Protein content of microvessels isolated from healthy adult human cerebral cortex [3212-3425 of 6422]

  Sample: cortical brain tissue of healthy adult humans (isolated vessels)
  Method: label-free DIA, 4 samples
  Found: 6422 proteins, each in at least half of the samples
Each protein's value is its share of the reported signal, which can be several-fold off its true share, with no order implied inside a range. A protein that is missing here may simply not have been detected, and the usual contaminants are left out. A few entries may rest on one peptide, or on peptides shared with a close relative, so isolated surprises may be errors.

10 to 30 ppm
gene,protein id
ABHD11,Q8NFV4
ACP1,P24666
ACSF2,Q96CM8
ACVR1,Q04771
ADAM22,Q9P0K1
AGT,P01019
ALDH16A1,Q8IZ83
ALG8,Q9BVK2
ALOX5AP,P20292
ANK3,Q12955
ANP32E,Q9BTT0
APOA2,P02652
ARL1,P40616
ARMCX2,Q7L311
ATP6V1G1,O75348
BABAM1,Q9NWV8
BAX,Q07812
BCL2,P10415
BLVRA,P53004
BPHL,Q86WA6
BPNT1,O95861
BROX,Q5VW32
BTN2A1,Q7KYR7
BYSL,Q13895
CALCRL,Q16602
CAMKV,Q8NCB2
CAPG,P40121
CCDC127,Q96BQ5
CCDC93,Q567U6
CD164,Q04900
CDIP1,Q9H305
CFH,P08603
CHMP2A,O43633
CLCN7,P51798
COG1,Q8WTW3
COX20,Q5RI15
CREG1,O75629
CRNKL1,Q9BZJ0
CTBP2,P56545
CUL1,Q13616
CUTA,O60888
CYRIA,Q9H0Q0
DAP3,P51398
DCAF7,P61962
DERA,Q9Y315
DIP2C,Q9Y2E4
DNAJB12,Q9NXW2
DNAJC7,Q99615
DOCK6,Q96HP0
DPYSL4,O14531
DST,Q03001
ECHDC1,Q9NTX5
EDC4,Q6P2E9
EGFL8,Q99944
EGFR,P00533
EHHADH,Q08426
EIF5B,O60841
ELMO2,Q96JJ3
ENOPH1,Q9UHY7
ENSEMBL:ENSBTAP00000024462,ENSEMBL:ENSBTAP00000024462
EXOSC2,Q13868
FGF1,P05230
FIP1L1,Q6UN15
FKBP10,Q96AY3
FSD1,Q9BTV5
GAK,O14976
GALC,P54803
GALNT7,Q86SF2
GART,P22102
GPX8,Q8TED1
GSK3A,P49840
GSPT1,P15170
GUCY1A1,Q02108
HEBP2,Q9Y5Z4
HHATL,Q9HCP6
IAH1,Q2TAA2
ICMT,O60725
IRGQ,Q8WZA9
ISOC1,Q96CN7
ITIH1,P19827
ITIH4,Q14624
JCHAIN,P01591
JTB,O76095
KDELR1,P24390
KGD4,P82909
KIF5C,O60282
KIT,P10721
LACTB2,Q53H82
LGI4,Q8N135
LIG3,P49916
LMBR1,Q8WVP7
LMBRD2,Q68DH5
LSM6,P62312
MAN1A2,O60476
MANBAL,Q9NQG1
MBD1,Q9UIS9
MCTS1,Q9ULC4
MEAK7,Q6P9B6
MFSD6,Q6ZSS7
MICAL1,Q8TDZ2
MIOS,Q9NXC5
MOCS1,Q9NZB8
MRPL39,Q9NYK5
MRPS18B,Q9Y676
MRPS22,P82650
MRPS31,Q92665
MSRB3,Q8IXL7
MT-CO1,P00395
MVB12A,Q96EY5
MYH14,Q7Z406
MYL3,P08590
MYO1E,Q12965
NASP,P49321
NCKIPSD,Q9NZQ3
NDUFA5,Q16718
NDUFAF3,Q9BU61
NELFB,Q8WX92
NIF3L1,Q9GZT8
NIPSNAP3B,Q9BS92
NOL6,Q9H6R4
NT5DC3,Q86UY8
NUDT19,A8MXV4
NXT2/NXT1,Q9NPJ8
OAS3,Q9Y6K5
ORAI1,Q96D31
OSBPL9,Q96SU4
OXSM,Q9NWU1
P3H1,Q32P28
PACS1,Q6VY07
PAIP1,Q9H074
PAK2,Q13177
PAQR4,Q8N4S7
PARVB,Q9HBI1
PAXX,Q9BUH6
PCNP,Q8WW12
PES1,O00541
PFDN4,Q9NQP4
PHLDB1,Q86UU1
PIGX,Q8TBF5
PIK3C2A,O00443
PLCL1,Q15111
PLXNB1,O43157
PLXNB3,Q9ULL4
PNP,P00491
POFUT2,Q9Y2G5
PPP2R5E,Q16537
PPP6C,O00743
PRKAA1,Q13131
PRKAG1,P54619
PRPSAP2,O60256
PUS1,Q9Y606
RAB23,Q9ULC3
RAB29,O14966
RABEP1,Q15276
RABGEF1,Q9UJ41
RAPGEF2,Q9Y4G8
RASIP1,Q5U651
RBBP5,Q15291
RFTN2,Q52LD8
RIPOR1,Q6ZS17
RMDN1,Q96DB5
RMDN2,Q96LZ7
RNF20,Q5VTR2
ROGDI,Q9GZN7
RPL36A,P83881
RPTOR,Q8N122
RRAS2,P62070
S100A14,Q9HCY8
SEC23IP,Q9Y6Y8
SF1,Q15637
SGCB,Q16585
SGMS1,Q86VZ5
SIN3A,Q96ST3
SLC17A5,Q9NRA2
SLC25A10,Q9UBX3
SLC52A2,Q9HAB3
SLC6A11,P48066
SMARCD1,Q96GM5
SMPD1,P17405
SNX12,Q9UMY4
SNX27,Q96L92
SRM,P19623
STX11,O75558
STX5,Q13190
SVIP,Q8NHG7
SWAP70,Q9UH65
SYT11,Q9BT88
TCIRG1,Q13488
TIPRL,O75663
TMEM115,Q12893
TMEM14C,Q9P0S9
TNKS1BP1,Q9C0C2
TOR1A,O14656
TOR1AIP2,Q8NFQ8
TPBG,Q13641
TRAPPC1,Q9Y5R8
TRIM26,Q12899
TRIM3,O75382
TRIM4,Q9C037
TRPM4,Q8TD43
TSPAN5,P62079
TUSC3,Q13454
UNC45A,Q9H3U1
UQCR10,Q9UDW1
UTP3,Q9NQZ2
VCAM1,P19320
VPS50,Q96JG6
WDR44,Q5JSH3
WDR75,Q8IWA0
WNK1,Q9H4A3
XRN2,Q9H0D6
ZC3HAV1,Q7Z2W4
ZDHHC5,Q9C0B5
ZZEF1,O43149